## atpF, ATP synthase subunit b, chloroplastic, Zea mays [P48186]

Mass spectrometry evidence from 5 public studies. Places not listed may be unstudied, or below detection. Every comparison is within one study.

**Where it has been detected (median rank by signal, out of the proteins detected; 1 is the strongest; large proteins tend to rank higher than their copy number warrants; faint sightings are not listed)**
- leaf (Zea mays with Bipolaris maydis): no. 130 of 680 (1 study)
- leaf: no. 540 of 1400 (2 studies, 340 to 750)

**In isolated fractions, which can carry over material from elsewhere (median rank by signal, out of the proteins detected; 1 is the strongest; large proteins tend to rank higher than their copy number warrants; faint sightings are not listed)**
- leaf, depleted of abundant proteins: no. 280 of 2100 (1 study)

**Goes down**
- leaves of popcorn maize seedlings of the osmotic-sensitive inbred line 1877-3 | PEG osmotic stress vs control in sensitive line | 8.2× (n=3)

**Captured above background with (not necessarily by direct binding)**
- anti-GFP pull-downs from chloroplasts isolated from maize anthers | GFP-ZmENR1 pull-down vs wild-type control pull-down | quantified only in GFP-ZmENR1 (n=3)